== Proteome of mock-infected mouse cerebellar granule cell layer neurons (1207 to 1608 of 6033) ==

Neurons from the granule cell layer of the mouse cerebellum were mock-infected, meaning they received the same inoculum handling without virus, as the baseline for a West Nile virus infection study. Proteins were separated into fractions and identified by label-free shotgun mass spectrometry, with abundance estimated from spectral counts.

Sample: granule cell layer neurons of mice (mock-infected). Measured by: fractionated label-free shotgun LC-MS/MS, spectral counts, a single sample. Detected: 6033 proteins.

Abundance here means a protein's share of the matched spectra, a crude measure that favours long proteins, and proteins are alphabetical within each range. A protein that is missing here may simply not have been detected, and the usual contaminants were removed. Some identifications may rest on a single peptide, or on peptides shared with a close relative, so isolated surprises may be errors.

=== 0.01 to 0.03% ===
Acetoacetyl-CoA synthetase (Aacs); Short-chain specific acyl-CoA dehydrogenase, mitochondrial (Acads); Medium-chain acyl-CoA ligase ACSF2, mitochondrial (Acsf2); Actin-related protein 10 (Actr10); Beta-centractin (Actr1b); Gamma-adducin (Add3); Adenylosuccinate lyase (Adsl); Mitochondrial inner membrane m-AAA protease component AFG3L2 (Afg3l2); Protein argonaute-1 (Ago1); Protein ELYS (Ahctf1); Transcription factor Gibbin (Ahdc1); Adenylate kinase isoenzyme 1 (Ak1); Aflatoxin B1 aldehyde reductase member 2 (Akr7a2); Serine/threonine-protein phosphatase 6 regulatory ankyrin repeat subunit B (Ankrd44); Acidic leucine-rich nuclear phosphoprotein 32 family member E (Anp32e); Annexin A7 (Anxa7).
AP-1 complex subunit mu-1 (Ap1m1); Apolipoprotein E (Apoe); Amyloid-beta precursor protein (App); DCC-interacting protein 13-beta (Appl2); RNA helicase aquarius (Aqr); Rho GTPase-activating protein 21 (Arhgap21); Rho guanine nucleotide exchange factor 2 (Arhgef2); ADP-ribosylation factor-like protein 3 (Arl3); Armadillo repeat-containing protein 10 (Armc10); Outer mitochondrial transmembrane helix translocase (Atad1); Atlastin-1 (Atl1); V-type proton ATPase subunit d 1 (Atp6v0d1); V-type proton ATPase subunit C 1 (Atp6v1c1); V-type proton ATPase subunit D (Atp6v1d); V-type proton ATPase subunit F (Atp6v1f); V-type proton ATPase subunit G 1 (Atp6v1g1).
Phospholipid-transporting ATPase IA (Atp8a1); Probable phospholipid-transporting ATPase IIA (Atp9a); BAG family molecular chaperone regulator 5 (Bag5); Large proline-rich protein BAG6 (Bag6); Barrier-to-autointegration factor (Banf1); Apoptosis regulator BAX (Bax); B-cell receptor-associated protein 31 (Bcap31); Pre-mRNA-splicing factor SPF27 (Bcas2); Flavin reductase (NADPH) (Blvrb); 3'(2'),5'-bisphosphate nucleotidase 1 (Bpnt1); Golgi-resident adenosine 3',5'-bisphosphate 3'-phosphatase (Bpnt2); Bromodomain-containing protein 4 (Brd4); Basigin (Bsg); BTB/POZ domain-containing protein 8 (Btbd8); eIF5-mimic protein 1 (Bzw2); Voltage-dependent calcium channel subunit alpha-2/delta-2 (Cacna2d2).
Calcyclin-binding protein (Cacybp); Cell adhesion molecule 4 (Cadm4); Calcium/calmodulin-dependent protein kinase type II subunit gamma (Camk2g); Calmodulin-regulated spectrin-associated protein 1 (Camsap1); Calmodulin-regulated spectrin-associated protein 2 (Camsap2); Cullin-associated NEDD8-dissociated protein 2 (Cand2); Cysteine--tRNA ligase, cytoplasmic (Cars1); Cerebellin-1 (Cbln1/Cbln2); Cell division cycle protein 23 homolog (Cdc23); CDKN2A-interacting protein (Cdkn2aip); CUGBP Elav-like family member 1 (Celf1); Cofilin-2 (Cfl2); Chromosome alignment-maintaining phosphoprotein 1 (Champ1); MICOS complex subunit Mic19 (Chchd3); Chromodomain-helicase-DNA-binding protein 8 (Chd8); Chromatin target of PRMT1 protein (Chtop).
ATP-dependent Clp protease proteolytic subunit, mitochondrial (Clpp); ATP-dependent clpX-like chaperone, mitochondrial (Clpx); Clathrin light chain A (Clta); Clathrin light chain B (Cltb); CB1 cannabinoid receptor-interacting protein 1 (Cnrip1); COP9 signalosome complex subunit 3 (Cops3); COP9 signalosome complex subunit 5 (Cops5); COP9 signalosome complex subunit 8 (Cops8); Coronin-7 (Coro7); Cytochrome c oxidase subunit 6B1 (Cox6b1); Cytochrome c oxidase subunit 6C (Cox6c); Ceruloplasmin (Cp); Carboxypeptidase D (Cpd); Carboxypeptidase E (Cpe); Complexin-2 (Cplx2); Cleavage and polyadenylation specificity factor subunit 2 (Cpsf2).
Cleavage and polyadenylation specificity factor subunit 7 (Cpsf7); Histone lysine acetyltransferase CREBBP (Crebbp); Adapter molecule crk (Crk); Casein kinase II subunit beta (Csnk2b); Cleavage stimulation factor subunit 2 (Cstf2); Cleavage stimulation factor subunit 3 (Cstf3); Catenin alpha-1 (Ctnna1); CTP synthase 1 (Ctps1); CTTNBP2 N-terminal-like protein (Cttnbp2nl); Cullin-4B (Cul4b); Protein CASP (Cux1); Spliceosome-associated protein CWC27 homolog (Cwc27); Cytochrome b5 type B (Cyb5b); Cytochrome c, somatic (Cycs); Cytoplasmic FMR1-interacting protein 1 (Cyfip1/Cyfip2); CYFIP-related Rac1 interactor A (Cyria).
CYFIP-related Rac1 interactor B (Cyrib); Dephospho-CoA kinase domain-containing protein (Dcakd); ATP-dependent RNA helicase DDX19A (Ddx19a); ATP-dependent RNA helicase DDX39A (Ddx39a); 2,4-dienoyl-CoA reductase [(3E)-enoyl-CoA-producing], mitochondrial (Decr1); Dehydrogenase/reductase SDR family member 1 (Dhrs1); GTP-binding protein Di-Ras2 (Diras2); DIS3-like exonuclease 2 (Dis3l2); Auxilin (Dnajc6); Dedicator of cytokinesis protein 10 (Dock10); Dedicator of cytokinesis protein 3 (Dock3); Zinc finger protein DPF3 (Dpf3); Delta(3,5)-Delta(2,4)-dienoyl-CoA isomerase, mitochondrial (Ech1); Enoyl-CoA delta isomerase 2 (Eci2); Elongation factor 1-beta (Eef1b); EH domain-binding protein 1 (Ehbp1).
Eukaryotic translation initiation factor 3 subunit F (Eif3f); Eukaryotic translation initiation factor 3 subunit G (Eif3g); Eukaryotic translation initiation factor 3 subunit H (Eif3h); Zinc phosphodiesterase ELAC protein 2 (Elac2); ELAV-like protein 2 (Elavl2); Elongin-B (Elob); Elongator complex protein 3 (Elp3); ER membrane protein complex subunit 1 (Emc1); ER membrane protein complex subunit 8 (Emc8); Protein enabled homolog (Enah); Band 4.1-like protein 2 (Epb41l2); Epidermal growth factor receptor substrate 15 (Eps15); Epidermal growth factor receptor substrate 15-like 1 (Eps15l1); Epidermal growth factor receptor kinase substrate 8 (Eps8); Electron transfer flavoprotein-ubiquinone oxidoreductase, mitochondrial (Etfdh); Exocyst complex component 1 (Exoc1).
Exocyst complex component 4 (Exoc4); Exocyst complex component 7 (Exoc7); Exocyst complex component 8 (Exoc8); FAS-associated factor 2 (Faf2); Constitutive coactivator of PPAR-gamma-like protein 1 (FAM120A); rRNA 2'-O-methyltransferase fibrillarin (Fbl); Flap endonuclease 1 (Fen1); Pre-mRNA 3'-end-processing factor FIP1 (Fip1l1); Filamin-B (Flnb); Flotillin-1 (Flot1); Flotillin-2 (Flot2); Fibronectin type III and SPRY domain-containing protein 1 (Fsd1); FSD1-like protein (Fsd1l); RNA-binding protein FXR1 (Fxr1); Ras GTPase-activating protein-binding protein 2 (G3bp2); Guanylate-binding protein 2 (Gbp2).
Ganglioside-induced differentiation-associated protein 1-like 1 (Gdap1l1); Elongation factor G, mitochondrial (Gfm1); Glycine dehydrogenase (decarboxylating), mitochondrial (Gldc); Glutamine synthetase (Glul); Guanine nucleotide-binding protein subunit alpha-11 (Gna11); Alanine aminotransferase 2 (Gpt2); General transcription factor 3C polypeptide 4 (Gtf3c4); Histone H2A type 2-B (H2ac21); Histone deacetylase 1 (Hdac1/Hdac2); Protein deacetylase HDAC6 (Hdac6); Hepatoma-derived growth factor-related protein 2 (Hdgfl2); Haloacid dehalogenase-like hydrolase domain-containing protein 2 (Hdhd2); 3-hydroxyisobutyryl-CoA hydrolase, mitochondrial (Hibch); Hexokinase-3 (Hk3); Hydroxymethylglutaryl-CoA lyase, mitochondrial (Hmgcl); Hypoxanthine-guanine phosphoribosyltransferase (Hprt1).
Huntingtin (Htt); Isoamyl acetate-hydrolyzing esterase 1 homolog (Iah1); Inositol monophosphatase 1 (Impa1); Inositol polyphosphate-4-phosphatase type I A (Inpp4a); Integrator complex subunit 1 (Ints1); Integrator complex subunit 3 (Ints3); Importin-9 (Ipo9); IQ motif and SEC7 domain-containing protein 1 (Iqsec1/Iqsec2); Interferon regulatory factor 2-binding protein 1 (Irf2bp1); Kelch repeat and BTB domain-containing protein 11 (Kbtbd11); Lysine-specific demethylase 3B (Kdm3b); Lysine-specific demethylase 4A (Kdm4a); Kinesin-like protein KIF1B (Kif1b); Kinesin-like protein KIF3A (Kif3a); Kinesin-like protein KIF3B (Kif3b); Histone-lysine N-methyltransferase 2A (Kmt2a).
LanC-like protein 2 (Lancl2); La-related protein 7 (Larp7); Inner nuclear membrane protein Man1 (Lemd3); DNA ligase 3 (Lig3); Lethal(2) giant larvae protein homolog 1 (Llgl1); Serine/threonine-protein kinase LMTK3 (Lmtk3); U6 snRNA-associated Sm-like protein LSm4 (Lsm4); U6 snRNA-associated Sm-like protein LSm7 (Lsm7); Putative RNA-binding protein Luc7-like 1 (Luc7l); Luc7-like protein 3 (Luc7l3); Acyl-protein thioesterase 2 (Lypla2); Dual specificity mitogen-activated protein kinase kinase 1 (Map2k1/Map2k2); MAP/microtubule affinity-regulating kinase 3 (Mark3); Microtubule-associated serine/threonine-protein kinase 1 (Mast1); NADP-dependent malic enzyme (Me1); Methyl-CpG-binding protein 2 (Mecp2).
Lactadherin (Mfge8); Protein MON2 homolog (Mon2); ATPase MORC2A (Morc2a); Mannose-6-phosphate isomerase (Mpi); 3-mercaptopyruvate sulfurtransferase (Mpst); S-methyl-5'-thioadenosine phosphorylase (Mtap); Mitochondrial carrier homolog 2 (Mtch2); Myotrophin (Mtpn); Multivesicular body subunit 12B (Mvb12b); N-alpha-acetyltransferase 38, NatC auxiliary subunit (Naa38); Nicotinamide phosphoribosyltransferase (Nampt); Neural cell adhesion molecule 2 (Ncam2); Condensin complex subunit 1 (Ncapd2); Neurochondrin (Ncdn); NADH dehydrogenase [ubiquinone] 1 alpha subcomplex subunit 13 (Ndufa13); NADH dehydrogenase [ubiquinone] iron-sulfur protein 3, mitochondrial (Ndufs3).
NADH dehydrogenase [ubiquinone] iron-sulfur protein 6, mitochondrial (Ndufs6); E3 ubiquitin-protein ligase NEDD4-like (Nedd4l); Ubiquitin-like protein NEDD8 (Nedd8); Neurofilament medium polypeptide (Nefm); Neurofibromin (Nf1); Nuclear factor 1 X-type (Nfix); NmrA-like family domain-containing protein 1 (Nmral1); Glycylpeptide N-tetradecanoyltransferase 1 (Nmt1); Nuclear protein localization protein 4 homolog (Nploc4); Neurexin-1 (Nrxn1); Histone-lysine N-methyltransferase, H3 lysine-36 specific (Nsd1); Histone-lysine N-methyltransferase NSD2 (Nsd2); 5'(3')-deoxyribonucleotidase, cytosolic type (Nt5c); NEDD8 ultimate buster 1 (Nub1); Nuclear migration protein nudC (Nudc); Diphosphoinositol polyphosphate phosphohydrolase 1 (Nudt3).
Nuclear pore complex protein Nup107 (Nup107); Nuclear pore complex protein Nup160 (Nup160); Nuclear pore complex protein Nup214 (Nup214); Nuclear transport factor 2 (Nutf2); Nucleoredoxin (Nxn); tRNA N6-adenosine threonylcarbamoyltransferase (Osgep); Polyadenylate-binding protein 2 (Pabpn1); Platelet-activating factor acetylhydrolase IB subunit alpha2 (Pafah1b2); Propionyl-CoA carboxylase beta chain, mitochondrial (Pccb); Pericentriolar material 1 protein (Pcm1); Prenylcysteine oxidase 1 (Pcyox1); Choline-phosphate cytidylyltransferase A (Pcyt1a); 28 kDa heat- and acid-stable phosphoprotein (Pdap1); Myomegalin (Pde4dip); Pyridoxal kinase (Pdxk); Phosphopentomutase (Pgm2).
Phosphoacetylglucosamine mutase (Pgm3); Glycerol-3-phosphate phosphatase (Pgp); PHD finger protein 6 (Phf6); PH-interacting protein (Phip); Phosphatidylinositol-binding clathrin assembly protein (Picalm); Phosphatidylinositol 4-phosphate 5-kinase type-1 gamma (Pip5k1c); Phosphatidylinositol transfer protein alpha isoform (Pitpna); Mitochondrial-processing peptidase subunit alpha (Pmpca); Polymerase delta-interacting protein 3 (Poldip3); Peptidyl-prolyl cis-trans isomerase G (Ppig); Serine/threonine-protein phosphatase 2B catalytic subunit beta isoform (Ppp3cb); Serine/threonine-protein phosphatase 4 regulatory subunit 2 (Ppp4r2); Peroxiredoxin-4 (Prdx4); Phosphatidylinositol 3,4,5-trisphosphate-dependent Rac exchanger 1 protein (Prex1); cAMP-dependent protein kinase catalytic subunit alpha (Prkaca); cAMP-dependent protein kinase catalytic subunit beta (Prkacb).
Protein kinase C gamma type (Prkcg); Protein arginine N-methyltransferase 5 (Prmt5); U4/U6 small nuclear ribonucleoprotein Prp3 (Prpf3); Pre-mRNA-processing factor 40 homolog A (Prpf40a); Protein PRRC2A (Prrc2a); Prosaposin (Psap); PH and SEC7 domain-containing protein 3 (Psd3); Proteasome activator complex subunit 2 (Psme2); Proteasome activator complex subunit 3 (Psme3); Proteasome activator complex subunit 4 (Psme4); Transcriptional activator protein Pur-alpha (Pura); Ras-related protein Rab-35 (Rab35); Double-strand-break repair protein rad21 homolog (Rad21); Ran GTPase-activating protein 1 (Rangap1); RNA-binding protein 10 (Rbm10); RNA-binding protein 4B (Rbm4b).
Reticulocalbin-1 (Rcn1); Rho-related GTP-binding protein RhoB (Rhob); Chaperone Ric-8A (Ric8a); Rho-associated protein kinase 2 (Rock2); Replication protein A 70 kDa DNA-binding subunit (Rpa1); Rabphilin-3A (Rph3a); Large ribosomal subunit protein uL1 (Rpl10a); Large ribosomal subunit protein uL5 (Rpl11); Large ribosomal subunit protein eL19 (Rpl19); Large ribosomal subunit protein eL21 (Rpl21); Large ribosomal subunit protein uL24 (Rpl26); Large ribosomal subunit protein eL27 (Rpl27); Large ribosomal subunit protein eL28 (Rpl28); Large ribosomal subunit protein eL31 (Rpl31); Large ribosomal subunit protein eL38 (Rpl38); Large ribosomal subunit protein uL2 (Rpl8).
Regulation of nuclear pre-mRNA domain-containing protein 1B (Rprd1b); Small ribosomal subunit protein uS8 (Rps15a); Small ribosomal subunit protein eS21 (Rps21); Ribosomal protein S6 kinase alpha-3 (Rps6ka3); Reticulon-3 (Rtn3); Protein S100-A8 (S100a8); Phosphatidylinositol-3-phosphatase SAC1 (Sacm1l); Sorting and assembly machinery component 50 homolog (Samm50); Protein strawberry notch homolog 1 (Sbno1/Sbno2); SEC23-interacting protein (Sec23ip); Septin-6 (Septin6); Septin-9 (Septin9); Seizure 6-like protein 2 (Sez6l2); Splicing factor 3A subunit 2 (Sf3a2); Swi5-dependent recombination DNA repair protein 1 homolog (Sfr1); Adapter Sh3bgrl (Sh3bgrl).
SH3 domain-binding glutamic acid-rich-like protein 3 (Sh3bgrl3); Endophilin-A2 (Sh3gl1); Endophilin-B1 (Sh3glb1); Paired amphipathic helix protein Sin3a (Sin3a); Paired amphipathic helix protein Sin3b (Sin3b); Solute carrier family 12 member 5 (Slc12a5); Long-chain fatty acid transport protein 4 (Slc27a4); STE20-like serine/threonine-protein kinase (Slk); SWI/SNF complex subunit SMARCC1 (Smarcc1); SWI/SNF-related matrix-associated actin-dependent regulator of chromatin subfamily D member 1 (Smarcd1); Sphingomyelin phosphodiesterase 3 (Smpd3); U1 small nuclear ribonucleoprotein A (Snrpa); Small nuclear ribonucleoprotein Sm D1 (Snrpd1); Small nuclear ribonucleoprotein Sm D3 (Snrpd3); Sorting nexin-1 (Snx1); Sorting nexin-2 (Snx2).
Sorting nexin-3 (Snx3); Sorbin and SH3 domain-containing protein 1 (Sorbs1); C-Jun-amino-terminal kinase-interacting protein 4 (Spag9); Spastin (Spast); Cytospin-A (Specc1l); Spindlin-1 (Spin1); Sequestosome-1 (Sqstm1); Proto-oncogene tyrosine-protein kinase Src (Src); Signal recognition particle subunit SRP54 (Srp54); SRSF protein kinase 2 (Srpk2); Serine/arginine-rich splicing factor 10 (Srsf10); Serine/arginine-rich splicing factor 2 (Srsf2); Single-stranded DNA-binding protein, mitochondrial (Ssbp1); Cohesin subunit SA-2 (Stag2); Stathmin-2 (Stmn2); Stomatin (Stom).
E3 ubiquitin-protein ligase CHIP (Stub1); Syntaxin-1A (Stx1a); Syntaxin-binding protein 5-like (Stxbp5l); Succinate--CoA ligase [ADP/GDP-forming] subunit alpha, mitochondrial (Suclg1); Succinate--CoA ligase [GDP-forming] subunit beta, mitochondrial (Suclg2); Small ubiquitin-related modifier 2 (Sumo2); Symplekin (Sympk); Synapsin-3 (Syn3); Synaptophysin (Syp); Serine/threonine-protein kinase TAO1 (Taok1); TBC1 domain family member 4 (Tbc1d4); Tubulin-folding cofactor B (Tbcb); Transcription factor 4 (Tcf4); Treacle protein (Tcof1); Tudor and KH domain-containing protein (Tdrkh); THO complex subunit 2 (Thoc2).
Tight junction protein 1 (Tjp1); Tight junction protein 2 (Tjp2); Transmembrane 9 superfamily member 4 (Tm9sf4); Transmembrane emp24 domain-containing protein 9 (Tmed9); Transmembrane protein 43 (Tmem43); Thioredoxin-related transmembrane protein 2 (Tmx2); Target of Myb1 membrane trafficking protein (Tom1); Mitochondrial import receptor subunit TOM40 homolog (Tomm40); DNA topoisomerase 2-alpha (Top2a); Transformer-2 protein homolog alpha (Tra2a); E3 ubiquitin-protein ligase TRIM33 (Trim33); Tripartite motif-containing protein 46 (Trim46); CCA tRNA nucleotidyltransferase 1, mitochondrial (Trnt1); Thiosulfate sulfurtransferase (Tst); E3 ubiquitin-protein ligase TTC3 (Ttc3); Twinfilin-1 (Twf1).
Thioredoxin domain-containing protein 5 (Txndc5); Ubiquitin-like modifier-activating enzyme 6 (Uba6); SUMO-conjugating enzyme UBC9 (Ube2i); Ubiquitin-conjugating enzyme E2 L3 (Ube2l3); Ubiquitin domain-containing protein UBFD1 (Ubfd1); Ubiquilin-1 (Ubqln1); Ubiquilin-2 (Ubqln2); E3 ubiquitin-protein ligase UBR5 (Ubr5); Ubiquitin carboxyl-terminal hydrolase isozyme L3 (Uchl3/Uchl4); Ubiquitin carboxyl-terminal hydrolase isozyme L5 (Uchl5); Uridine 5'-monophosphate synthase (Umps); Ubiquitin carboxyl-terminal hydrolase 15 (Usp15); Ubiquitin carboxyl-terminal hydrolase 24 (Usp24); Ubiquitin carboxyl-terminal hydrolase 48 (Usp48); Deubiquitinating protein VCPIP1 (Vcpip1); Vacuolar protein sorting-associated protein 11 homolog (Vps11).
Vacuolar protein sorting-associated protein 26B (Vps26b); Vacuolar protein sorting-associated protein 51 homolog (Vps51); Vacuolar protein sorting-associated protein 52 homolog (Vps52); Vacuolar protein sorting-associated protein 53 homolog (Vps53); WASH complex subunit 5 (Washc5); WW domain-binding protein 11 (Wbp11); WD repeat and FYVE domain-containing protein 3 (Wdfy3); WD repeat-containing protein 37 (Wdr37); WD repeat-containing protein 48 (Wdr48); tRNA (34-2'-O)-methyltransferase regulator WDR6 (Wdr6); Pre-mRNA-splicing factor SYF1 (Xab2); Exportin-7 (Xpo7); X-ray repair cross-complementing protein 5 (Xrcc5); Synaptobrevin homolog YKT6 (Ykt6); Zinc finger CCCH domain-containing protein 4 (Zc3h4); Zinc finger CCHC domain-containing protein 8 (Zcchc8).
Zinc finger MYM-type protein 4 (Zmym4); DBIRD complex subunit ZNF326 (Znf326).